Title: Toxoplasma gondii phosphoglycerate kinase PGKII (TGGT1_222020)

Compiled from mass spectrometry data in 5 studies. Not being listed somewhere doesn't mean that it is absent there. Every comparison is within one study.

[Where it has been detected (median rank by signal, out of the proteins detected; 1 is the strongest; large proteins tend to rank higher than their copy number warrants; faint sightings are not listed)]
• tachyzoites [no. 720 of 4400 (3 studies, 560 to 880)]
• cultured cells [no. 780 of 2600 (1 study)]

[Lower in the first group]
• 1% oxygen vs 21% oxygen, in parasites with wild-type TgPRO, in Toxoplasma gondii tachyzoites (RH dKU80 background) complemented with TgPRO, grown in human fibroblasts and isolated: 1.3-fold (n=3)